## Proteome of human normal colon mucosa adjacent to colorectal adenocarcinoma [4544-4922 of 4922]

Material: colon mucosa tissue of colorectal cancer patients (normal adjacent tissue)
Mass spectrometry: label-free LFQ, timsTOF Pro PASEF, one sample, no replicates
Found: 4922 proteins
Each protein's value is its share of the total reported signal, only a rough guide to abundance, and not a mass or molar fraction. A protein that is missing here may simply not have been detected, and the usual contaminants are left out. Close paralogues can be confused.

| symbol | protein name | abundance (ppm) |
| --- | --- | --- |
| GRK6 | G protein-coupled receptor kinase 6 | 4.3 |
| NBEAL1 | Neurobeachin-like protein 1 | 4.3 |
| MSRB2 | Methionine-R-sulfoxide reductase B2, mitochondrial | 4.2 |
| BYSL | Bystin | 4.2 |
| CYP2J2 | Cytochrome P450 2J2 | 4.2 |
| ARHGEF40 | Rho guanine nucleotide exchange factor 40 | 4.2 |
| UBP1 | Upstream-binding protein 1 | 4.2 |
| TRAPPC2L | Trafficking protein particle complex subunit 2-like protein | 4.2 |
| FAR1 | Fatty acyl-CoA reductase 1 | 4.2 |
| CDC27 | Cell division cycle protein 27 homolog | 4.2 |
| ARL5A/ARL5B | ADP-ribosylation factor-like protein 5A | 4.2 |
| SYT1 | Synaptotagmin-1 | 4.2 |
| SLC2A3/SLC2A14 | Solute carrier family 2, facilitated glucose transporter member 3 | 4.2 |
| YIPF3 | Protein YIPF3 | 4.2 |
| TMX4 | Thioredoxin-related transmembrane protein 4 | 4.1 |
| ELP3 | Elongator complex protein 3 | 4.1 |
| RBBP6 | E3 ubiquitin-protein ligase RBBP6 | 4.1 |
| FBXO4 | F-box only protein 4 | 4.1 |
| TMEM209 | Transmembrane protein 209 | 4.1 |
| SERINC3 | Serine incorporator 3 | 4.1 |
| ARHGAP26 | Rho GTPase-activating protein 26 | 4.1 |
| UBAP2L | Ubiquitin-associated protein 2-like | 4.1 |
| BORCS6 | BLOC-1-related complex subunit 6 | 4.1 |
| DYRK1A | Dual specificity tyrosine-phosphorylation-regulated kinase 1A | 4.1 |
| REPIN1 | DNA-binding protein REPIN1 | 4.1 |
| ANO6 | Anoctamin-6 | 4.1 |
| ALG8 | Dolichyl pyrophosphate Glc1Man9GlcNAc2 alpha-1,3-glucosyltransferase | 4.1 |
| PCIF1 | mRNA (2'-O-methyladenosine-N(6)-)-methyltransferase | 4.1 |
| RAB27B | Ras-related protein Rab-27B | 4 |
| CCDC134 | Coiled-coil domain-containing protein 134 | 4 |
| DAGLB | Diacylglycerol lipase-beta | 4 |
| FCGR2A/FCGR2C | Low affinity immunoglobulin gamma Fc region receptor II-a | 4 |
| GTF3C5 | General transcription factor 3C polypeptide 5 | 4 |
| DPAGT1 | UDP-N-acetylglucosamine--dolichyl-phosphate N-acetylglucosaminephosphotransferase | 4 |
| VPS8 | Vacuolar protein sorting-associated protein 8 homolog | 4 |
| MGAT5 | Alpha-1,6-mannosylglycoprotein 6-beta-N-acetylglucosaminyltransferase A | 4 |
| TOMM40L | Mitochondrial import receptor subunit TOM40B | 4 |
| FCGR3A | Low affinity immunoglobulin gamma Fc region receptor III-A | 4 |
| BAIAP2 | BAR/IMD domain-containing adapter protein 2 | 4 |
| CCDC97 | Coiled-coil domain-containing protein 97 | 4 |
| SP1 | Transcription factor Sp1 | 4 |
| ASH2L | Set1/Ash2 histone methyltransferase complex subunit ASH2 | 4 |
| MTA1 | Metastasis-associated protein MTA1 | 4 |
| AFG2A | ATPase family gene 2 protein homolog A | 4 |
| TMOD1 | Tropomodulin-1 | 4 |
| ARHGAP12 | Rho GTPase-activating protein 12 | 3.9 |
| EXOSC7 | Exosome complex component RRP42 | 3.9 |
| HSF1 | Heat shock factor protein 1 | 3.9 |
| KIF1C | Kinesin-like protein KIF1C | 3.9 |
| KIF3B | Kinesin-like protein KIF3B | 3.9 |
| NIP7 | 60S ribosome subunit biogenesis protein NIP7 homolog | 3.9 |
| FCN3 | Ficolin-3 | 3.9 |
| SAP18 | Histone deacetylase complex subunit SAP18 | 3.9 |
| PLXNB1 | Plexin-B1 | 3.9 |
| SCAF1 | Splicing factor, arginine/serine-rich 19 | 3.9 |
| ZFP36L2 | mRNA decay activator protein ZFP36L2 | 3.9 |
| PSPH | Phosphoserine phosphatase | 3.9 |
| FMNL2 | Formin-like protein 2 | 3.9 |
| WDR59 | GATOR2 complex protein WDR59 | 3.9 |
| ZDHHC5 | Palmitoyltransferase ZDHHC5 | 3.9 |
| RIMOC1 | RAB7A-interacting MON1-CCZ1 complex subunit 1 | 3.9 |
| TRAPPC12 | Trafficking protein particle complex subunit 12 | 3.9 |
| SLC39A14 | Metal cation symporter ZIP14 | 3.8 |
| NDC1 | Nucleoporin NDC1 | 3.8 |
| PPIL2 | RING-type E3 ubiquitin-protein ligase PPIL2 | 3.8 |
| NACC1 | Nucleus accumbens-associated protein 1 | 3.8 |
| COMMD5 | COMM domain-containing protein 5 | 3.8 |
| MS4A1 | B-lymphocyte antigen CD20 | 3.8 |
| VPS41 | Vacuolar protein sorting-associated protein 41 homolog | 3.8 |
| SEL1L3 | Protein sel-1 homolog 3 | 3.8 |
| TERF2 | Telomeric repeat-binding factor 2 | 3.8 |
| SH3RF1 | E3 ubiquitin-protein ligase SH3RF1 | 3.8 |
| NLE1 | Notchless protein homolog 1 | 3.8 |
| MGME1 | Mitochondrial genome maintenance exonuclease 1 | 3.8 |
| MTHFR | Methylenetetrahydrofolate reductase (NADPH) | 3.8 |
| NFIX/NFIA | Nuclear factor 1 X-type | 3.8 |
| DOHH | Deoxyhypusine hydroxylase | 3.8 |
| INA | Alpha-internexin | 3.7 |
| TXNDC9 | Thioredoxin domain-containing protein 9 | 3.7 |
| RDH10 | Retinol dehydrogenase 10 | 3.7 |
| TK1 | Thymidine kinase, cytosolic | 3.7 |
| INTS14 | Integrator complex subunit 14 | 3.7 |
| GAS7 | Growth arrest-specific protein 7 | 3.7 |
| WDR81 | WD repeat-containing protein 81 | 3.7 |
| DDX52 | Probable ATP-dependent RNA helicase DDX52 | 3.7 |
| VMP1 | Vacuole membrane protein 1 | 3.7 |
| PTPRE | Receptor-type tyrosine-protein phosphatase epsilon | 3.7 |
| VMA21 | Vacuolar ATPase assembly integral membrane protein VMA21 | 3.7 |
| CDYL/CDY1/CDY2A | Chromodomain Y-like protein | 3.7 |
| ALDH3A1 | Aldehyde dehydrogenase, dimeric NADP-preferring | 3.7 |
| CHURC1 | Protein Churchill | 3.7 |
| PROM1 | Prominin-1 | 3.7 |
| OTUD4 | OTU domain-containing protein 4 | 3.7 |
| RBPJ | Recombining binding protein suppressor of hairless | 3.7 |
| KALRN | Kalirin | 3.7 |
| SRBD1 | S1 RNA-binding domain-containing protein 1 | 3.7 |
| VRK3 | Serine/threonine-protein kinase VRK3 | 3.7 |
| PICK1 | PRKCA-binding protein | 3.6 |
| AGPAT3 | 1-acyl-sn-glycerol-3-phosphate acyltransferase gamma | 3.6 |
| VAV1/VAV3 | Proto-oncogene vav | 3.6 |
| RIF1 | Telomere-associated protein RIF1 | 3.6 |
| CC2D1B | Coiled-coil and C2 domain-containing protein 1B | 3.6 |
| CSF1R | Macrophage colony-stimulating factor 1 receptor | 3.6 |
| UNC93B1 | Protein unc-93 homolog B1 | 3.6 |
| PARVB | Beta-parvin | 3.6 |
| BICDL2 | BICD family-like cargo adapter 2 | 3.6 |
| PF4/PF4V1 | Platelet factor 4 | 3.6 |
| RHPN2 | Rhophilin-2 | 3.6 |
| NEBL | Nebulette | 3.6 |
| NOL4L/NOL4 | Nucleolar protein 4-like | 3.5 |
| DCAF11 | DDB1- and CUL4-associated factor 11 | 3.5 |
| ATP1A3 | Sodium/potassium-transporting ATPase subunit alpha-3 | 3.5 |
| IFIT1 | Antiviral innate immune response effector IFIT1 | 3.5 |
| PIK3CB | Phosphatidylinositol 4,5-bisphosphate 3-kinase catalytic subunit beta isoform | 3.5 |
| PIK3C2A | Phosphatidylinositol 4-phosphate 3-kinase C2 domain-containing subunit alpha | 3.5 |
| TOR1A | Torsin-1A | 3.5 |
| CHMP1A | Charged multivesicular body protein 1a | 3.5 |
| DDX28 | Probable ATP-dependent RNA helicase DDX28 | 3.5 |
| YAP1 | Transcriptional coactivator YAP1 | 3.5 |
| GCC1 | GRIP and coiled-coil domain-containing protein 1 | 3.5 |
| TSSC4 | U5 small nuclear ribonucleoprotein TSSC4 | 3.5 |
| SH3YL1 | SH3 domain-containing YSC84-like protein 1 | 3.5 |
| LAS1L | Ribosomal biogenesis protein LAS1L | 3.5 |
| USP48 | Ubiquitin carboxyl-terminal hydrolase 48 | 3.4 |
| MLF2 | Myeloid leukemia factor 2 | 3.4 |
| PEX16 | Peroxisomal membrane protein PEX16 | 3.4 |
| HLA-DQA1 | HLA class II histocompatibility antigen, DQ alpha 1 chain | 3.4 |
| PLEKHA5 | Pleckstrin homology domain-containing family A member 5 | 3.4 |
| KIN | DNA/RNA-binding protein KIN17 | 3.4 |
| NCOR1 | Nuclear receptor corepressor 1 | 3.4 |
| KANK1 | KN motif and ankyrin repeat domain-containing protein 1 | 3.4 |
| MED16 | Mediator of RNA polymerase II transcription subunit 16 | 3.4 |
| STK11IP | Serine/threonine-protein kinase 11-interacting protein | 3.4 |
| APLP2 | Amyloid beta precursor like protein 2 | 3.4 |
| CWF19L1 | CWF19-like protein 1 | 3.4 |
| KEAP1 | Kelch-like ECH-associated protein 1 | 3.4 |
| CGGBP1 | CGG triplet repeat-binding protein 1 | 3.3 |
| SRXN1 | Sulfiredoxin-1 | 3.3 |
| VSIG4 | V-set and immunoglobulin domain-containing protein 4 | 3.3 |
| ADAMDEC1 | ADAM DEC1 | 3.3 |
| IFIT2 | Interferon-induced protein with tetratricopeptide repeats 2 | 3.3 |
| FAM83E | Protein FAM83E | 3.3 |
| RRP1 | Ribosomal RNA processing protein 1 homolog A | 3.3 |
| UNK | RING finger protein unkempt homolog | 3.3 |
| CIAO3 | Cytosolic iron-sulfur assembly component 3 | 3.3 |
| DHX57 | Putative ATP-dependent RNA helicase DHX57 | 3.3 |
| TYK2 | Non-receptor tyrosine-protein kinase TYK2 | 3.3 |
| PDSS2 | All trans-polyprenyl-diphosphate synthase PDSS2 | 3.3 |
| MRPL17 | Large ribosomal subunit protein bL17m | 3.3 |
| MACO1 | Macoilin | 3.3 |
| ZAP70 | Tyrosine-protein kinase ZAP-70 | 3.3 |
| FAM120B | Constitutive coactivator of peroxisome proliferator-activated receptor gamma | 3.2 |
| METTL15 | 12S rRNA N(4)-cytidine methyltransferase METTL15 | 3.2 |
| GFM2 | Ribosome-releasing factor 2, mitochondrial | 3.2 |
| TUBGCP4 | Gamma-tubulin complex component 4 | 3.2 |
| DDX41 | Probable ATP-dependent RNA helicase DDX41 | 3.2 |
| HSD17B7 | 3-keto-steroid reductase/17-beta-hydroxysteroid dehydrogenase 7 | 3.2 |
| KNTC1 | Kinetochore-associated protein 1 | 3.2 |
| NFATC2IP | NFATC2-interacting protein | 3.2 |
| INTS9 | Integrator complex subunit 9 | 3.2 |
| YTHDC2 | 3'-5' RNA helicase YTHDC2 | 3.2 |
| POLR3C | DNA-directed RNA polymerase III subunit RPC3 | 3.2 |
| NSUN4 | 5-cytosine rRNA methyltransferase NSUN4 | 3.2 |
| SPINT2 | Kunitz-type protease inhibitor 2 | 3.2 |
| WDR33 | pre-mRNA 3' end processing protein WDR33 | 3.2 |
| ISLR | Immunoglobulin superfamily containing leucine-rich repeat protein | 3.2 |
| ACBD6 | Acyl-CoA-binding domain-containing protein 6 | 3.2 |
| PTPRJ | Receptor-type tyrosine-protein phosphatase eta | 3.1 |
| MAP4K5 | Mitogen-activated protein kinase kinase kinase kinase 5 | 3.1 |
| UNC119B | Protein unc-119 homolog B | 3.1 |
| MTUS1 | Microtubule-associated tumor suppressor 1 | 3.1 |
| CHD1L | Chromodomain-helicase-DNA-binding protein 1-like | 3.1 |
| MET | Hepatocyte growth factor receptor | 3.1 |
| VSNL1 | Visinin-like protein 1 | 3.1 |
| ETV6 | Transcription factor ETV6 | 3.1 |
| SLC27A1 | Long-chain fatty acid transport protein 1 | 3.1 |
| PCDH7 | Protocadherin-7 | 3.1 |
| CGREF1 | Cell growth regulator with EF hand domain protein 1 | 3.1 |
| SLC25A40 | Mitochondrial glutathione transporter SLC25A40 | 3.1 |
| MED27 | Mediator of RNA polymerase II transcription subunit 27 | 3.1 |
| PPP2R2D | Serine/threonine-protein phosphatase 2A 55 kDa regulatory subunit B delta isoform | 3.1 |
| CNOT2 | CCR4-NOT transcription complex subunit 2 | 3.1 |
| MAU2 | MAU2 chromatid cohesion factor homolog | 3 |
| TRMT61A | tRNA (adenine(58)-N(1))-methyltransferase catalytic subunit TRMT61A | 3 |
| MRPS26 | Small ribosomal subunit protein mS26 | 3 |
| TSC22D4 | TSC22 domain family protein 4 | 3 |
| CADPS2/CADPS | Calcium-dependent secretion activator 2 | 3 |
| MORC3 | MORC family CW-type zinc finger protein 3 | 3 |
| CHUK | Inhibitor of nuclear factor kappa-B kinase subunit alpha | 3 |
| ANKLE2 | Ankyrin repeat and LEM domain-containing protein 2 | 3 |
| GLMN | Glomulin | 3 |
| SMC6 | Structural maintenance of chromosomes protein 6 | 3 |
| DNAJC17 | DnaJ homolog subfamily C member 17 | 3 |
| ABI2 | Abl interactor 2 | 3 |
| PANK1/PANK3 | Pantothenate kinase 1 | 3 |
| RECK | Reversion-inducing cysteine-rich protein with Kazal motifs | 3 |
| IMPDH1 | Inosine-5'-monophosphate dehydrogenase 1 | 3 |
| CD84 | SLAM family member 5 | 3 |
| INPPL1 | Phosphatidylinositol 3,4,5-trisphosphate 5-phosphatase 2 | 2.9 |
| SCAMP4 | Secretory carrier-associated membrane protein 4 | 2.9 |
| B3GNT2 | N-acetyllactosaminide beta-1,3-N-acetylglucosaminyltransferase 2 | 2.9 |
| ARHGEF5/ARHGEF35 | Rho guanine nucleotide exchange factor 5 | 2.9 |
| CLSTN1 | Calsyntenin-1 | 2.9 |
| FRK | Tyrosine-protein kinase FRK | 2.9 |
| PHAF1 | Phagosome assembly factor 1 | 2.9 |
| PARD6B | Partitioning defective 6 homolog beta | 2.9 |
| DNAJC16 | DnaJ homolog subfamily C member 16 | 2.9 |
| TAF4 | Transcription initiation factor TFIID subunit 4 | 2.9 |
| STX1A | Syntaxin-1A | 2.9 |
| DCAF13 | DDB1- and CUL4-associated factor 13 | 2.9 |
| GAB1 | GRB2-associated-binding protein 1 | 2.9 |
| HTRA1 | Serine protease HTRA1 | 2.9 |
| RNF14 | E3 ubiquitin-protein ligase RNF14 | 2.9 |
| DSN1 | Kinetochore-associated protein DSN1 homolog | 2.9 |
| ZC3H18 | Zinc finger CCCH domain-containing protein 18 | 2.8 |
| COBLL1 | Cordon-bleu protein-like 1 | 2.8 |
| ENTPD8 | Ectonucleoside triphosphate diphosphohydrolase 8 | 2.8 |
| SPART | Spartin | 2.8 |
| SMN1 | Survival motor neuron protein | 2.8 |
| C5orf22 | UPF0489 protein C5orf22 | 2.8 |
| NGDN | Neuroguidin | 2.8 |
| BUD23 | 18S rRNA (guanine-N(7))-methyltransferase | 2.8 |
| SLC41A3 | Solute carrier family 41 member 3 | 2.8 |
| BTAF1 | TATA-binding protein-associated factor 172 | 2.8 |
| AASS | Alpha-aminoadipic semialdehyde synthase, mitochondrial | 2.8 |
| DTNBP1 | Dysbindin | 2.8 |
| CCDC186 | Coiled-coil domain-containing protein 186 | 2.8 |
| CDC73 | Parafibromin | 2.8 |
| POLR1F | DNA-directed RNA polymerase I subunit RPA43 | 2.8 |
| CNOT11 | CCR4-NOT transcription complex subunit 11 | 2.8 |
| BAG4 | BAG family molecular chaperone regulator 4 | 2.7 |
| ARMH3 | Armadillo-like helical domain-containing protein 3 | 2.7 |
| HDAC4/HDAC5 | Histone deacetylase 4 | 2.7 |
| AASDHPPT | L-aminoadipate-semialdehyde dehydrogenase-phosphopantetheinyl transferase | 2.7 |
| NAPB | Beta-soluble NSF attachment protein | 2.7 |
| MON1B | Vacuolar fusion protein MON1 homolog B | 2.7 |
| DNAJC25 | DnaJ homolog subfamily C member 25 | 2.6 |
| ARFGEF3 | Brefeldin A-inhibited guanine nucleotide-exchange protein 3 | 2.6 |
| PDF | Peptide deformylase, mitochondrial | 2.6 |
| SBF2 | Myotubularin-related protein 13 | 2.6 |
| PI4KB | Phosphatidylinositol 4-kinase beta | 2.6 |
| INTS2 | Integrator complex subunit 2 | 2.6 |
| DHX37 | Probable ATP-dependent RNA helicase DHX37 | 2.6 |
| KDELR3 | ER lumen protein-retaining receptor 3 | 2.6 |
| RPP38 | Ribonuclease P protein subunit p38 | 2.6 |
| BSPRY | B box and SPRY domain-containing protein | 2.6 |
| PTPN3 | Tyrosine-protein phosphatase non-receptor type 3 | 2.6 |
| KIF13A | Kinesin-like protein KIF13A | 2.6 |
| NOP14 | Nucleolar protein 14 | 2.5 |
| MYO19 | Unconventional myosin-XIX | 2.5 |
| LRRC8A | Volume-regulated anion channel subunit LRRC8A | 2.5 |
| ZER1 | Protein zer-1 homolog | 2.5 |
| DYM | Dymeclin | 2.5 |
| ELF1 | ETS-related transcription factor Elf-1 | 2.5 |
| SMPD3 | Sphingomyelin phosphodiesterase 3 | 2.5 |
| PHACTR4 | Phosphatase and actin regulator 4 | 2.5 |
| POLR3B | DNA-directed RNA polymerase III subunit RPC2 | 2.4 |
| SLC12A6 | Solute carrier family 12 member 6 | 2.4 |
| ADAM15 | Disintegrin and metalloproteinase domain-containing protein 15 | 2.4 |
| ETNK1 | Ethanolamine kinase 1 | 2.4 |
| ATF2/ATF7 | Cyclic AMP-dependent transcription factor ATF-2 | 2.4 |
| OSBPL7 | Oxysterol-binding protein-related protein 7 | 2.4 |
| GPRIN3 | G protein-regulated inducer of neurite outgrowth 3 | 2.4 |
| PEX5 | Peroxisomal targeting signal 1 receptor | 2.4 |
| SPATS2 | Spermatogenesis-associated serine-rich protein 2 | 2.4 |
| RXRB | Retinoic acid receptor RXR-beta | 2.4 |
| ARNT | Aryl hydrocarbon receptor nuclear translocator | 2.4 |
| IWS1 | Protein IWS1 homolog | 2.4 |
| TRIP13 | Pachytene checkpoint protein 2 homolog | 2.4 |
| WDR48 | WD repeat-containing protein 48 | 2.4 |
| PLXNC1 | Plexin-C1 | 2.4 |
| MME | Neprilysin | 2.3 |
| NT5DC2 | 5'-nucleotidase domain-containing protein 2 | 2.3 |
| LSM14B | Protein LSM14 homolog B | 2.3 |
| CSNK1G2/CSNK1G3/CSNK1G1 | Casein kinase I isoform gamma-2 | 2.3 |
| CCDC85C | Coiled-coil domain-containing protein 85C | 2.3 |
| WDR46 | WD repeat-containing protein 46 | 2.3 |
| UTP3 | Something about silencing protein 10 | 2.3 |
| LRWD1 | Leucine-rich repeat and WD repeat-containing protein 1 | 2.3 |
| KIF16B | Kinesin-like protein KIF16B | 2.3 |
| EEF1AKMT2 | EEF1A lysine methyltransferase 2 | 2.3 |
| SPAG7 | Sperm-associated antigen 7 | 2.3 |
| UXS1 | UDP-glucuronic acid decarboxylase 1 | 2.3 |
| RPP40 | Ribonuclease P protein subunit p40 | 2.2 |
| ATP6V0A2 | V-type proton ATPase 116 kDa subunit a 2 | 2.2 |
| TAF6 | Transcription initiation factor TFIID subunit 6 | 2.2 |
| DUS2 | tRNA-dihydrouridine(20) synthase [NAD(P)+]-like | 2.2 |
| CBLL1 | E3 ubiquitin-protein ligase Hakai | 2.2 |
| PRIM2 | DNA primase large subunit | 2.2 |
| UNC13B/UNC13A/UNC13C | Protein unc-13 homolog B | 2.2 |
| TFB2M | Dimethyladenosine transferase 2, mitochondrial | 2.1 |
| MBD1 | Methyl-CpG-binding domain protein 1 | 2.1 |
| PLA2G15 | Lysosomal phospholipase A and acyltransferase | 2.1 |
| ABHD3 | Phospholipase ABHD3 | 2.1 |
| COL8A1 | Collagen alpha-1(VIII) chain | 2.1 |
| TXLNG | Gamma-taxilin | 2.1 |
| PIEZO1 | Piezo-type mechanosensitive ion channel component 1 | 2.1 |
| PHACTR2 | Phosphatase and actin regulator 2 | 2.1 |
| ISCA1 | Iron-sulfur cluster assembly 1 homolog, mitochondrial | 2.1 |
| XIAP | E3 ubiquitin-protein ligase XIAP | 2.1 |
| PLXND1 | Plexin-D1 | 2.1 |
| FNBP4 | Formin-binding protein 4 | 2.1 |
| MSR1 | Macrophage scavenger receptor types I and II | 2.1 |
| CRYBG3 | Very large A-kinase anchor protein | 2.1 |
| SPG11 | Spatacsin | 2 |
| RAB15 | Ras-related protein Rab-15 | 2 |
| RICTOR | Rapamycin-insensitive companion of mTOR | 2 |
| C19orf25 | UPF0449 protein C19orf25 | 2 |
| RASA3 | Ras GTPase-activating protein 3 | 2 |
| THBS2 | Thrombospondin-2 | 2 |
| CTTNBP2NL | CTTNBP2 N-terminal-like protein | 2 |
| CHEK2 | Serine/threonine-protein kinase Chk2 | 2 |
| NOB1 | RNA-binding protein NOB1 | 2 |
| DNAJC2 | DnaJ homolog subfamily C member 2 | 2 |
| ELP4 | Elongator complex protein 4 | 1.9 |
| NOS3 | Nitric oxide synthase 3 | 1.9 |
| FBXO3 | F-box only protein 3 | 1.9 |
| ERCC5 | DNA excision repair protein ERCC-5 | 1.9 |
| GDPD1 | Lysophospholipase D GDPD1 | 1.9 |
| LTBP3 | Latent-transforming growth factor beta-binding protein 3 | 1.9 |
| PPP1R18 | Phostensin | 1.9 |
| RNF31 | E3 ubiquitin-protein ligase RNF31 | 1.9 |
| CHI3L1 | Chitinase-3-like protein 1 | 1.9 |
| TRIM24 | Transcription intermediary factor 1-alpha | 1.8 |
| MCM3AP | Germinal-center associated nuclear protein | 1.8 |
| UNG | Uracil-DNA glycosylase | 1.8 |
| VRK2 | Serine/threonine-protein kinase VRK2 | 1.8 |
| PATL1 | Protein PAT1 homolog 1 | 1.8 |
| PID1 | PTB-containing, cubilin and LRP1-interacting protein | 1.8 |
| THBS3 | Thrombospondin-3 | 1.8 |
| THBS4 | Thrombospondin-4 | 1.8 |
| PALD1 | Paladin | 1.8 |
| EIF4ENIF1 | Eukaryotic translation initiation factor 4E transporter | 1.8 |
| ANTXR1 | Anthrax toxin receptor 1 | 1.8 |
| MFAP1 | Microfibrillar-associated protein 1 | 1.7 |
| PAPLN | Papilin | 1.7 |
| KIF15 | Kinesin-like protein KIF15 | 1.7 |
| PLEKHM2 | Pleckstrin homology domain-containing family M member 2 | 1.7 |
| FADD | FAS-associated death domain protein | 1.7 |
| SQLE | Squalene monooxygenase | 1.6 |
| NFKBIB | NF-kappa-B inhibitor beta | 1.6 |
| NRP2 | Neuropilin-2 | 1.6 |
| PLCB2 | 1-phosphatidylinositol 4,5-bisphosphate phosphodiesterase beta-2 | 1.6 |
| NOSTRIN | Nostrin | 1.6 |
| LPIN1 | Phosphatidate phosphatase LPIN1 | 1.6 |
| CORO2B | Coronin-2B | 1.6 |
| ITGA11 | Integrin alpha-11 | 1.6 |
| AFAP1 | Actin filament-associated protein 1 | 1.6 |
| L3HYPDH | Trans-3-hydroxy-L-proline dehydratase | 1.5 |
| NME7 | Nucleoside diphosphate kinase homolog 7 | 1.5 |
| PDK4 | [Pyruvate dehydrogenase (acetyl-transferring)] kinase isozyme 4, mitochondrial | 1.5 |
| PLAUR | Urokinase plasminogen activator surface receptor | 1.5 |
| SLC37A4 | Glucose-6-phosphate exchanger SLC37A4 | 1.5 |
| RRP8 | Ribosomal RNA-processing protein 8 | 1.5 |
| BUD31 | Protein BUD31 homolog | 1.4 |
| BLTP3B | Bridge-like lipid transfer protein family member 3B | 1.4 |
| FOXK1 | Forkhead box protein K1 | 1.4 |
| ITPKC | Inositol-trisphosphate 3-kinase C | 1.4 |
| STK3 | Serine/threonine-protein kinase 3 | 1.4 |
| PPP3CC | Serine/threonine-protein phosphatase 2B catalytic subunit gamma isoform | 1.4 |
| PAAF1 | Proteasomal ATPase-associated factor 1 | 1.4 |
| MST1R | Macrophage-stimulating protein receptor | 1.4 |
| ARID2 | AT-rich interactive domain-containing protein 2 | 1.4 |
| CHGB | Secretogranin-1 | 1.3 |
| MORC2 | ATPase MORC2 | 1.2 |
| GNL3L | Guanine nucleotide-binding protein-like 3-like protein | 1.2 |
| ZNF622 | Cytoplasmic 60S subunit biogenesis factor ZNF622 | 1.2 |
| DDX51 | ATP-dependent RNA helicase DDX51 | 1.2 |
| AKT2 | RAC-beta serine/threonine-protein kinase | 1.2 |
| GINS3 | DNA replication complex GINS protein PSF3 | 1.2 |
| URB2 | Unhealthy ribosome biogenesis protein 2 homolog | 1.2 |
| PPM1H | Protein phosphatase 1H | 1.2 |
| TOE1 | Target of EGR1 protein 1 | 1.2 |
| PIK3AP1 | Phosphoinositide 3-kinase adapter protein 1 | 1.1 |
| AGAP3 | Arf-GAP with GTPase, ANK repeat and PH domain-containing protein 3 | 1 |
| SPARCL1 | SPARC-like protein 1 | 0.96 |
| TMEM201 | Transmembrane protein 201 | 0.92 |
| TYMS | Thymidylate synthase | 0.84 |
| RSRC2 | Arginine/serine-rich coiled-coil protein 2 | 0.33 |